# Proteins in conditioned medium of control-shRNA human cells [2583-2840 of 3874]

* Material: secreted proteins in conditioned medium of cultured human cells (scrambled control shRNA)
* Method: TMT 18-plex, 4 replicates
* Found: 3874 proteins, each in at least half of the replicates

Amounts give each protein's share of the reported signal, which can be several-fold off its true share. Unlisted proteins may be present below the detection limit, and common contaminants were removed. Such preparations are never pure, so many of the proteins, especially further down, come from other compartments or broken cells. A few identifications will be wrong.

* SNAPIN (SNARE-associated protein Snapin); 8.3 ppm, annotated in: membrane and cytoplasm
* RCN3 (Reticulocalbin-3); 8.3 ppm, annotated in: endoplasmic reticulum
* NT5DC3 (5'-nucleotidase domain-containing protein 3); 8.2 ppm
* EXOC5 (Exocyst complex component 5); 8.2 ppm, annotated in: cytoplasm and midbody
* MTA3 (Metastasis-associated protein MTA3); 8.2 ppm, annotated in: nucleus and cytoplasm
* EPN1 (Epsin-1); 8.2 ppm, annotated in: cytoplasm and cell membrane
* NCK1 (SH2/SH3 adapter protein NCK1); 8.2 ppm, annotated in: cytoplasm and endoplasmic reticulum
* MAPKAPK2 (MAP kinase-activated protein kinase 2); 8.2 ppm, annotated in: cytoplasm and nucleus
* SRA1 (Steroid receptor RNA activator 1); 8.2 ppm, annotated in: nucleus and cytoplasm
* COMMD4 (COMM domain-containing protein 4); 8.2 ppm, annotated in: cytoplasm and nucleus
* HLA-E (HLA class I histocompatibility antigen, alpha chain E); 8.2 ppm, annotated in: cell membrane and Golgi
* STAU1 (Double-stranded RNA-binding protein Staufen homolog 1); 8.1 ppm, annotated in: cytoplasm and rough endoplasmic reticulum
* ADNP (Activity-dependent neuroprotector homeobox protein); 8.1 ppm, annotated in: nucleus and chromosome
* DLGAP5 (Disks large-associated protein 5); 8.1 ppm, annotated in: nucleus and cytoplasm
* ASPH (Aspartyl/asparaginyl beta-hydroxylase); 8.1 ppm, annotated in: endoplasmic reticulum and sarcoplasmic reticulum membrane
* TLE1 (Transducin-like enhancer protein 1); 8.1 ppm, annotated in: nucleus
* SPR (Sepiapterin reductase); 8.1 ppm, annotated in: cytoplasm
* ACADM (Medium-chain specific acyl-CoA dehydrogenase, mitochondrial); 8.1 ppm, annotated in: mitochondrion
* NUDT15 (Nucleotide triphosphate diphosphatase NUDT15); 8.1 ppm
* COPS7A (COP9 signalosome complex subunit 7a); 8 ppm, annotated in: cytoplasm and nucleus
* ROR1 (Inactive tyrosine-protein kinase transmembrane receptor ROR1); 8 ppm, annotated in: membrane and cell projection
* TGFBR3 (Transforming growth factor beta receptor type 3); 8 ppm, annotated in: cell membrane and secreted
* FAM120B (Constitutive coactivator of peroxisome proliferator-activated receptor gamma); 8 ppm, annotated in: nucleus
* REEP5 (Receptor expression-enhancing protein 5); 8 ppm, annotated in: endoplasmic reticulum and sarcoplasmic reticulum membrane
* C1GALT1C1 (C1GALT1-specific chaperone 1); 8 ppm, annotated in: membrane
* SRPRA (Signal recognition particle receptor subunit alpha); 8 ppm, annotated in: endoplasmic reticulum
* HIP1R (Huntingtin-interacting protein 1-related protein); 8 ppm, annotated in: cytoplasm and perinuclear region
* PACS1 (Phosphofurin acidic cluster sorting protein 1); 8 ppm, annotated in: Golgi
* VTA1 (Vacuolar protein sorting-associated protein VTA1 homolog); 7.9 ppm, annotated in: cytoplasm and endosome membrane
* CASP6 (Caspase-6); 7.9 ppm, annotated in: cytoplasm and nucleus
* PUS1 (Pseudouridylate synthase 1 homolog); 7.9 ppm, annotated in: mitochondrion and nucleus
* POLR2I (DNA-directed RNA polymerase II subunit RPB9); 7.9 ppm, annotated in: nucleus and nucleolus
* PRKCA (Protein kinase C alpha type); 7.9 ppm, annotated in: cytoplasm and cell membrane
* DOCK7 (Dedicator of cytokinesis protein 7); 7.9 ppm, annotated in: cell projection and axon
* BIN3 (Bridging integrator 3); 7.9 ppm, annotated in: cytoplasm and cytoskeleton
* RPRD1A (Regulation of nuclear pre-mRNA domain-containing protein 1A); 7.8 ppm, annotated in: nucleus
* STUB1 (E3 ubiquitin-protein ligase CHIP); 7.8 ppm, annotated in: cytoplasm and nucleus
* RSF1 (Remodeling and spacing factor 1); 7.8 ppm, annotated in: nucleus
* TBC1D22A (TBC1 domain family member 22A); 7.8 ppm
* BICD1 (Protein bicaudal D homolog 1); 7.8 ppm, annotated in: Golgi
* PGRMC1 (Membrane-associated progesterone receptor component 1); 7.8 ppm, annotated in: microsome membrane and smooth endoplasmic reticulum membrane
* RPAP3 (RNA polymerase II-associated protein 3); 7.8 ppm
* OCRL (Inositol polyphosphate 5-phosphatase OCRL); 7.8 ppm, annotated in: cytoplasmic vesicle and phagosome membrane
* MAPK12 (Mitogen-activated protein kinase 12); 7.8 ppm, annotated in: cytoplasm and nucleus
* USP47 (Ubiquitin carboxyl-terminal hydrolase 47); 7.7 ppm, annotated in: cytoplasm
* PAPOLA (Poly(A) polymerase alpha); 7.7 ppm, annotated in: cytoplasm and nucleus
* FKBP7 (Peptidyl-prolyl cis-trans isomerase FKBP7); 7.7 ppm, annotated in: endoplasmic reticulum
* NRAS (GTPase NRas); 7.7 ppm, annotated in: cell membrane and Golgi
* TRIP11 (Thyroid receptor-interacting protein 11); 7.7 ppm, annotated in: Golgi and cytoplasm
* VPS33A (Vacuolar protein sorting-associated protein 33A); 7.6 ppm, annotated in: cytoplasmic vesicle and late endosome membrane
* RIOX2 (Ribosomal oxygenase 2); 7.6 ppm, annotated in: nucleus and nucleolus
* RIDA (2-iminobutanoate/2-iminopropanoate deaminase); 7.6 ppm, annotated in: cytoplasm and nucleus
* LEMD2 (LEM domain-containing protein 2); 7.6 ppm, annotated in: nucleus and cytoplasm
* NFKB1 (Nuclear factor NF-kappa-B p105 subunit); 7.6 ppm, annotated in: cytoplasm and nucleus
* EDC4 (Enhancer of mRNA-decapping protein 4); 7.6 ppm, annotated in: cytoplasm and p-body
* UBQLN2 (Ubiquilin-2); 7.6 ppm, annotated in: cytoplasm and nucleus
* WDR44 (WD repeat-containing protein 44); 7.6 ppm, annotated in: cytoplasm and cytosol
* SGTB (Small glutamine-rich tetratricopeptide repeat-containing protein beta); 7.6 ppm
* ADAM19 (Disintegrin and metalloproteinase domain-containing protein 19); 7.6 ppm, annotated in: membrane
* COASY (Bifunctional coenzyme A synthase); 7.6 ppm, annotated in: cytoplasm and mitochondrion
* UACA (Uveal autoantigen with coiled-coil domains and ankyrin repeats); 7.6 ppm, annotated in: nucleus and cytoplasm
* RWDD1 (RWD domain-containing protein 1); 7.6 ppm
* SLC4A1AP (Kanadaptin); 7.6 ppm, annotated in: nucleus and cytoplasm
* KRAS (GTPase KRas); 7.6 ppm, annotated in: cell membrane and endomembrane system
* UBL5 (Ubiquitin-like protein 5); 7.5 ppm, annotated in: cytoplasm and nucleus
* ACACA (Acetyl-CoA carboxylase 1); 7.5 ppm, annotated in: cytoplasm and cytosol
* PAK4 (Serine/threonine-protein kinase PAK 4); 7.5 ppm, annotated in: cytoplasm
* AGFG1 (Arf-GAP domain and FG repeat-containing protein 1); 7.5 ppm, annotated in: nucleus and cytoplasmic vesicle
* CDC26 (Anaphase-promoting complex subunit CDC26); 7.5 ppm, annotated in: nucleus
* TLE3 (Transducin-like enhancer protein 3); 7.5 ppm, annotated in: nucleus
* MBNL1 (Muscleblind-like protein 1); 7.5 ppm, annotated in: nucleus and cytoplasm
* ELAC2 (Zinc phosphodiesterase ELAC protein 2); 7.5 ppm, annotated in: mitochondrion and nucleus
* VPS26B (Vacuolar protein sorting-associated protein 26B); 7.5 ppm, annotated in: cytoplasm and membrane
* COX16 (Cytochrome c oxidase assembly protein COX16 homolog, mitochondrial); 7.5 ppm, annotated in: mitochondrion
* PTPN12 (Tyrosine-protein phosphatase non-receptor type 12); 7.5 ppm, annotated in: cytoplasm and cell junction
* ULBP3 (UL16-binding protein 3); 7.4 ppm, annotated in: cell membrane
* DCTN6 (Dynactin subunit 6); 7.4 ppm, annotated in: cytoplasm and cytoskeleton
* RPL37A (Large ribosomal subunit protein eL43); 7.4 ppm, annotated in: cytoplasm
* HP1BP3 (Heterochromatin protein 1-binding protein 3); 7.4 ppm, annotated in: nucleus and chromosome
* PRKAA1 (5'-AMP-activated protein kinase catalytic subunit alpha-1); 7.4 ppm, annotated in: cytoplasm and nucleus
* TXN2 (Thioredoxin, mitochondrial); 7.4 ppm, annotated in: mitochondrion
* SMARCA5 (SWI/SNF-related matrix-associated actin-dependent regulator of chromatin subfamily A member 5); 7.4 ppm, annotated in: nucleus and chromosome
* IGSF8 (Immunoglobulin superfamily member 8); 7.4 ppm, annotated in: cell membrane
* SPAST (Spastin); 7.4 ppm, annotated in: membrane and endoplasmic reticulum
* TDP2 (Tyrosyl-DNA phosphodiesterase 2); 7.3 ppm, annotated in: nucleus and pml body
* CCBE1 (Collagen and calcium-binding EGF domain-containing protein 1); 7.3 ppm, annotated in: secreted
* TOR1B (Torsin-1B); 7.3 ppm, annotated in: endoplasmic reticulum and nucleus
* CC2D1A (Coiled-coil and C2 domain-containing protein 1A); 7.3 ppm, annotated in: cytoplasm and nucleus
* LARS2 (Leucine--tRNA ligase, mitochondrial); 7.3 ppm, annotated in: mitochondrion
* GLMN (Glomulin); 7.3 ppm
* F2RL1 (Proteinase-activated receptor 2); 7.3 ppm, annotated in: cell membrane
* C5orf22 (UPF0489 protein C5orf22); 7.3 ppm
* SLC29A1 (Equilibrative nucleoside transporter 1); 7.3 ppm, annotated in: basolateral cell membrane and apical cell membrane
* PUM3 (Pumilio homolog 3); 7.3 ppm, annotated in: nucleus and nucleolus
* LUC7L3 (Luc7-like protein 3); 7.2 ppm, annotated in: nucleus
* MAPK13 (Mitogen-activated protein kinase 13); 7.2 ppm
* GLCE (D-glucuronyl C5-epimerase); 7.2 ppm, annotated in: Golgi
* FAM136A (Protein FAM136A); 7.2 ppm
* HMOX2 (Heme oxygenase 2); 7.2 ppm, annotated in: microsome membrane and endoplasmic reticulum
* ARHGAP17 (Rho GTPase-activating protein 17); 7.2 ppm, annotated in: membrane and cytoplasm
* GIT1 (ARF GTPase-activating protein GIT1); 7.2 ppm, annotated in: cytoplasm and synapse
* DDX27 (Probable ATP-dependent RNA helicase DDX27); 7.2 ppm, annotated in: nucleus and nucleolus
* NUP85 (Nuclear pore complex protein Nup85); 7.2 ppm, annotated in: nucleus and nuclear pore complex
* EOGT (EGF domain-specific O-linked N-acetylglucosamine transferase); 7.1 ppm, annotated in: endoplasmic reticulum
* PIH1D1 (PIH1 domain-containing protein 1); 7.1 ppm, annotated in: nucleus
* PFDN4 (Prefoldin subunit 4); 7.1 ppm, annotated in: nucleus and cytoplasm
* RHOQ (Rho-related GTP-binding protein RhoQ); 7.1 ppm, annotated in: cytoplasm and cell membrane
* SPDL1 (Protein Spindly); 7.1 ppm, annotated in: cytoplasm and cytoskeleton
* RBM10 (RNA-binding protein 10); 7.1 ppm, annotated in: nucleus
* CHRAC1 (Chromatin accessibility complex protein 1); 7 ppm, annotated in: nucleus
* MMP19 (Matrix metalloproteinase-19); 7 ppm, annotated in: secreted and extracellular space
* OLFML2A (Olfactomedin-like protein 2A); 7 ppm, annotated in: secreted
* KIF15 (Kinesin-like protein KIF15); 7 ppm, annotated in: cytoplasm and cytoskeleton
* ABI2 (Abl interactor 2); 7 ppm, annotated in: cytoplasm and nucleus
* CIT (Citron Rho-interacting kinase); 7 ppm, annotated in: cytoplasm
* PPP4R2 (Serine/threonine-protein phosphatase 4 regulatory subunit 2); 7 ppm, annotated in: cytoplasm and cytoskeleton
* GNA11 (Guanine nucleotide-binding protein subunit alpha-11); 7 ppm, annotated in: cell membrane and cytoplasm
* STX4 (Syntaxin-4); 7 ppm, annotated in: cell membrane and cell projection
* UBE2D1 (Ubiquitin-conjugating enzyme E2 D1); 7 ppm, annotated in: cytoplasm
* RPL22 (Large ribosomal subunit protein eL22); 7 ppm, annotated in: cytoplasm
* IDS (Iduronate 2-sulfatase); 7 ppm, annotated in: lysosome
* HDHD5 (Haloacid dehalogenase-like hydrolase domain-containing 5); 6.9 ppm
* ZC3HAV1L (Zinc finger CCCH-type antiviral protein 1-like); 6.9 ppm
* RIGI (Antiviral innate immune response receptor RIG-I); 6.9 ppm, annotated in: cytoplasm and cell projection
* NUP214 (Nuclear pore complex protein Nup214); 6.9 ppm, annotated in: nucleus and nuclear pore complex
* CHML (Rab proteins geranylgeranyltransferase component A 2); 6.9 ppm, annotated in: cytoplasm and cytosol
* DLAT (Dihydrolipoyllysine-residue acetyltransferase component of pyruvate dehydrogenase complex, mitochondrial); 6.9 ppm, annotated in: mitochondrion
* POLR2A (DNA-directed RNA polymerase II subunit RPB1); 6.9 ppm, annotated in: nucleus and cytoplasm
* PAF1 (RNA polymerase II-associated factor 1 homolog); 6.9 ppm, annotated in: nucleus
* NPC1 (NPC intracellular cholesterol transporter 1); 6.9 ppm, annotated in: late endosome membrane and lysosome
* TRIOBP (TRIO and F-actin-binding protein); 6.9 ppm, annotated in: nucleus and cytoplasm
* NBN (Nibrin); 6.9 ppm, annotated in: nucleus and chromosome
* PFKFB4 (6-phosphofructo-2-kinase/fructose-2,6-bisphosphatase 4); 6.9 ppm
* MOB3A (MOB kinase activator 3A); 6.9 ppm
* SASS6 (Spindle assembly abnormal protein 6 homolog); 6.9 ppm, annotated in: cytoplasm and cytoskeleton
* FGFRL1 (Fibroblast growth factor receptor-like 1); 6.9 ppm, annotated in: membrane
* DNMBP (Dynamin-binding protein); 6.8 ppm, annotated in: cytoplasm and Golgi
* CKS1B (Cyclin-dependent kinases regulatory subunit 1); 6.8 ppm
* MINDY3 (Ubiquitin carboxyl-terminal hydrolase MINDY-3); 6.8 ppm, annotated in: nucleus
* ITCH (E3 ubiquitin-protein ligase Itchy homolog); 6.8 ppm, annotated in: cell membrane and cytoplasm
* STX12 (Syntaxin-12); 6.7 ppm, annotated in: endosome membrane and Golgi
* RNF31 (E3 ubiquitin-protein ligase RNF31); 6.7 ppm, annotated in: cytoplasm
* OGT (UDP-N-acetylglucosamine--peptide N-acetylglucosaminyltransferase 110 kDa subunit); 6.7 ppm, annotated in: nucleus and cytoplasm
* NANP (N-acylneuraminate-9-phosphatase); 6.7 ppm
* LMAN1 (Protein ERGIC-53); 6.7 ppm, annotated in: endoplasmic reticulum and Golgi
* VPS37B (Vacuolar protein sorting-associated protein 37B); 6.7 ppm, annotated in: late endosome membrane
* RUFY2 (RUN and FYVE domain-containing protein 2); 6.7 ppm, annotated in: nucleus
* CAMK1 (Calcium/calmodulin-dependent protein kinase type 1); 6.7 ppm, annotated in: cytoplasm and nucleus
* ARFGAP3 (ADP-ribosylation factor GTPase-activating protein 3); 6.7 ppm, annotated in: cytoplasm and Golgi
* MEMO1 (Protein MEMO1); 6.7 ppm
* MAGI1 (Membrane-associated guanylate kinase, WW and PDZ domain-containing protein 1); 6.7 ppm, annotated in: cell junction and tight junction
* PDLIM4 (PDZ and LIM domain protein 4); 6.7 ppm, annotated in: cytoplasm and cytoskeleton
* NCDN (Neurochondrin); 6.7 ppm, annotated in: cytoplasm and cytosol
* HNMT (Histamine N-methyltransferase); 6.6 ppm, annotated in: cytoplasm
* EFL1 (Elongation factor-like GTPase 1); 6.6 ppm
* CCAR1 (Cell division cycle and apoptosis regulator protein 1); 6.6 ppm, annotated in: cytoplasm and perinuclear region
* EPB41 (Protein 4.1); 6.6 ppm, annotated in: cytoplasm and cytoskeleton
* ARFGEF2 (Brefeldin A-inhibited guanine nucleotide-exchange protein 2); 6.6 ppm, annotated in: cytoplasm and membrane
* CPQ (Carboxypeptidase Q); 6.6 ppm, annotated in: endoplasmic reticulum and Golgi
* GINS4 (DNA replication complex GINS protein SLD5); 6.6 ppm, annotated in: nucleus and chromosome
* SLC7A5 (Large neutral amino acids transporter small subunit 1); 6.6 ppm, annotated in: apical cell membrane and cell membrane
* ZW10 (Centromere/kinetochore protein zw10 homolog); 6.5 ppm, annotated in: cytoplasm and endoplasmic reticulum
* CCDC88A (Girdin); 6.5 ppm, annotated in: cell membrane and cytoplasm
* SPIN1 (Spindlin-1); 6.5 ppm, annotated in: nucleus and nucleolus
* DLGAP4 (Disks large-associated protein 4); 6.5 ppm, annotated in: membrane
* FAM98B (Protein FAM98B); 6.5 ppm, annotated in: nucleus and cytoplasm
* POGLUT3 (Protein O-glucosyltransferase 3); 6.5 ppm, annotated in: endoplasmic reticulum
* AKT1 (RAC-alpha serine/threonine-protein kinase); 6.5 ppm, annotated in: cytoplasm and nucleus
* NCAPD2 (Condensin complex subunit 1); 6.5 ppm, annotated in: nucleus and cytoplasm
* RBM26 (RNA-binding protein 26); 6.5 ppm
* MRI1 (Methylthioribose-1-phosphate isomerase); 6.5 ppm, annotated in: nucleus and cytoplasm
* RNF181 (E3 ubiquitin-protein ligase RNF181); 6.5 ppm
* TXNRD2 (Thioredoxin reductase 2, mitochondrial); 6.5 ppm, annotated in: mitochondrion
* FAM20C (Extracellular serine/threonine protein kinase FAM20C); 6.5 ppm, annotated in: Golgi and secreted
* CYB5A (Cytochrome b5); 6.5 ppm, annotated in: endoplasmic reticulum and microsome membrane
* IGBP1 (Immunoglobulin-binding protein 1); 6.5 ppm, annotated in: cytoplasm
* RAP2B (Ras-related protein Rap-2b); 6.5 ppm, annotated in: recycling endosome membrane
* HTATSF1 (17S U2 SnRNP complex component HTATSF1); 6.5 ppm, annotated in: nucleus and chromosome
* RNASEH2B (Ribonuclease H2 subunit B); 6.5 ppm, annotated in: nucleus
* WRAP53 (Telomerase Cajal body protein 1); 6.5 ppm, annotated in: nucleus and cajal body
* GXYLT1 (Glucoside xylosyltransferase 1); 6.4 ppm, annotated in: membrane
* MAP4K4 (Mitogen-activated protein kinase kinase kinase kinase 4); 6.4 ppm, annotated in: cytoplasm
* AKT1S1 (Proline-rich AKT1 substrate 1); 6.4 ppm, annotated in: cytoplasm and cytosol
* RBBP5 (Retinoblastoma-binding protein 5); 6.4 ppm, annotated in: nucleus
* NT5C3B (7-methylguanosine phosphate-specific 5'-nucleotidase); 6.4 ppm, annotated in: cytoplasm
* PARD3 (Partitioning defective 3 homolog); 6.4 ppm, annotated in: cytoplasm and endomembrane system
* TPD52 (Tumor protein D52); 6.4 ppm
* SNX9 (Sorting nexin-9); 6.4 ppm, annotated in: cytoplasmic vesicle membrane and cell membrane
* TRIML2 (Probable E3 ubiquitin-protein ligase TRIML2); 6.3 ppm
* BPHL (Serine hydrolase BPHL); 6.3 ppm, annotated in: mitochondrion
* CETN2 (Centrin-2); 6.3 ppm, annotated in: cytoplasm and cytoskeleton
* MICAL3 ([F-actin]-monooxygenase MICAL3); 6.3 ppm, annotated in: cytoplasm and cell cortex
* NAPRT (Nicotinate phosphoribosyltransferase); 6.3 ppm, annotated in: cytoplasm and cytosol
* ARIH2 (E3 ubiquitin-protein ligase ARIH2); 6.3 ppm, annotated in: nucleus and cytoplasm
* TRIM38 (E3 ubiquitin-protein ligase TRIM38); 6.3 ppm, annotated in: cytoplasm
* PRKAG2 (5'-AMP-activated protein kinase subunit gamma-2); 6.3 ppm
* SH3GLB1 (Endophilin-B1); 6.3 ppm, annotated in: cytoplasm and Golgi
* SNRPA1 (U2 small nuclear ribonucleoprotein A'); 6.3 ppm, annotated in: nucleus
* GPRC5A (Retinoic acid-induced protein 3); 6.3 ppm, annotated in: cell membrane and cytoplasmic vesicle membrane
* FBP2 (Fructose-1,6-bisphosphatase isozyme 2); 6.3 ppm, annotated in: cell junction and cytoplasm
* HEXIM2 (Protein HEXIM2); 6.2 ppm, annotated in: nucleus
* SUCLG2 (Succinate--CoA ligase [GDP-forming] subunit beta, mitochondrial); 6.2 ppm, annotated in: mitochondrion
* PAG1 (Phosphoprotein associated with glycosphingolipid-enriched microdomains 1); 6.2 ppm, annotated in: cell membrane
* PPP1R9B (Neurabin-2); 6.2 ppm, annotated in: cytoplasm and cytoskeleton
* BID (BH3-interacting domain death agonist); 6.2 ppm, annotated in: cytoplasm and mitochondrion
* ACOT13 (Acyl-coenzyme A thioesterase 13); 6.1 ppm, annotated in: cytoplasm and cytosol
* PALS2 (Protein PALS2); 6.1 ppm, annotated in: membrane
* RAB3GAP2 (Rab3 GTPase-activating protein non-catalytic subunit); 6.1 ppm, annotated in: cytoplasm and endoplasmic reticulum
* WDR73 (Integrator complex assembly factor WDR73); 6.1 ppm, annotated in: cytoplasm and cytoskeleton
* ANXA11 (Annexin A11); 6.1 ppm, annotated in: cytoplasm and melanosome
* LTBP2 (Latent-transforming growth factor beta-binding protein 2); 6.1 ppm, annotated in: secreted and extracellular space
* AKT3 (RAC-gamma serine/threonine-protein kinase); 6.1 ppm, annotated in: nucleus and cytoplasm
* PLXNA1 (Plexin-A1); 6.1 ppm, annotated in: cell membrane
* DIDO1 (Death-inducer obliterator 1); 6.1 ppm, annotated in: cytoplasm and nucleus
* SEMA3F (Semaphorin-3F); 6 ppm, annotated in: secreted
* AKAP8L (A-kinase anchor protein 8-like); 6 ppm, annotated in: nucleus and pml body
* TGFBR2 (TGF-beta receptor type-2); 6 ppm, annotated in: cell membrane and membrane raft
* GTF3C4 (General transcription factor 3C polypeptide 4); 6 ppm, annotated in: nucleus
* MLST8 (Target of rapamycin complex subunit LST8); 6 ppm, annotated in: lysosome and cytoplasm
* MBNL2 (Muscleblind-like protein 2); 6 ppm, annotated in: nucleus and cytoplasm
* TUBG1 (Tubulin gamma-1 chain); 6 ppm, annotated in: cytoplasm and cytoskeleton
* SACS (Sacsin); 5.9 ppm, annotated in: cytoplasm
* MAN1A1 (Mannosyl-oligosaccharide 1,2-alpha-mannosidase IA); 5.9 ppm, annotated in: Golgi
* CAMSAP2 (Calmodulin-regulated spectrin-associated protein 2); 5.9 ppm, annotated in: cytoplasm and cytoskeleton
* USP10 (Ubiquitin carboxyl-terminal hydrolase 10); 5.9 ppm, annotated in: cytoplasm and nucleus
* DDX24 (ATP-dependent RNA helicase DDX24); 5.9 ppm, annotated in: cytoplasm and nucleus
* TSSC4 (U5 small nuclear ribonucleoprotein TSSC4); 5.9 ppm, annotated in: nucleus and cytoplasm
* ANKMY2 (Ankyrin repeat and MYND domain-containing protein 2); 5.9 ppm, annotated in: cell projection and cilium
* SERINC1 (Serine incorporator 1); 5.9 ppm, annotated in: endoplasmic reticulum
* RAP2C (Ras-related protein Rap-2c); 5.9 ppm, annotated in: cytoplasm and recycling endosome membrane
* NEO1 (Neogenin); 5.9 ppm, annotated in: cell membrane
* SRPK2 (SRSF protein kinase 2); 5.8 ppm, annotated in: cytoplasm and nucleus
* INPPL1 (Phosphatidylinositol 3,4,5-trisphosphate 5-phosphatase 2); 5.8 ppm, annotated in: cytoplasm and cytosol
* SEC24A (Protein transport protein Sec24A); 5.8 ppm, annotated in: cytoplasmic vesicle and copii-coated vesicle membrane
* AAMDC (Mth938 domain-containing protein); 5.8 ppm, annotated in: cytoplasm
* PSME4 (Proteasome activator complex subunit 4); 5.8 ppm, annotated in: cytoplasm and cytosol
* TOLLIP (Toll-interacting protein); 5.8 ppm, annotated in: cytoplasm and endosome
* UBE2Q1 (Ubiquitin-conjugating enzyme E2 Q1); 5.8 ppm, annotated in: nucleus and cell projection
* TRMT5 (tRNA (guanine(37)-N(1))-methyltransferase); 5.7 ppm, annotated in: mitochondrion and nucleus
* MPST (3-mercaptopyruvate sulfurtransferase); 5.7 ppm, annotated in: cytoplasm and mitochondrion
* IL1RAP (Interleukin-1 receptor accessory protein); 5.7 ppm, annotated in: cell membrane and secreted
* RAB3GAP1 (Rab3 GTPase-activating protein catalytic subunit); 5.7 ppm, annotated in: cytoplasm and endoplasmic reticulum
* RRAGD (Ras-related GTP-binding protein D); 5.7 ppm, annotated in: cytoplasm and nucleus
* HELZ2 (3'-5' exoribonuclease HELZ2); 5.7 ppm, annotated in: cytoplasm
* C2orf69 (Mitochondrial protein C2orf69); 5.7 ppm, annotated in: mitochondrion
* EXOC1 (Exocyst complex component 1); 5.6 ppm, annotated in: midbody and midbody ring
* THOC7 (THO complex subunit 7); 5.6 ppm, annotated in: cytoplasm and nucleus
* ABCF3 (ATP-binding cassette sub-family F member 3); 5.6 ppm
* EIPR1 (EARP and GARP complex-interacting protein 1); 5.6 ppm, annotated in: Golgi
* PHLDB2 (Pleckstrin homology-like domain family B member 2); 5.6 ppm, annotated in: cytoplasm and cell cortex
* KIRREL1 (Kin of IRRE-like protein 1); 5.6 ppm, annotated in: cell membrane
* TBC1D2 (TBC1 domain family member 2A); 5.6 ppm, annotated in: cytoplasm and cytoplasmic vesicle
* UBE2G1 (Ubiquitin-conjugating enzyme E2 G1); 5.6 ppm
* THOC2 (THO complex subunit 2); 5.6 ppm, annotated in: nucleus and cytoplasm
* LIG1 (DNA ligase 1); 5.6 ppm, annotated in: nucleus
* KCTD10 (BTB/POZ domain-containing adapter for CUL3-mediated RhoA degradation protein 3); 5.6 ppm, annotated in: nucleus
* PANK4 (4'-phosphopantetheine phosphatase); 5.6 ppm, annotated in: cytoplasm
* SPINT2 (Kunitz-type protease inhibitor 2); 5.6 ppm, annotated in: cell membrane and cytoplasm